Title: Trypanosoma cruzi Tc00.1047053503781.90 Universal minicircle sequence binding protein (UMSBP), putative

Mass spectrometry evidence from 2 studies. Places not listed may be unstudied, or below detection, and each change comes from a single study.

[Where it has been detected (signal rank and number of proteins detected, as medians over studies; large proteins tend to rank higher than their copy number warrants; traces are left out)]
- cultured cells [no. 560 of 1900 (1 study)]
- cultured cells [no. 580 of 1900 (1 study)]
- epimastigotes [no. 1800 of 7500 (1 study)]
- amastigotes [no. 1600 of 4700 (1 study)]
- trypomastigotes [no. 2000 of 3400 (1 study)]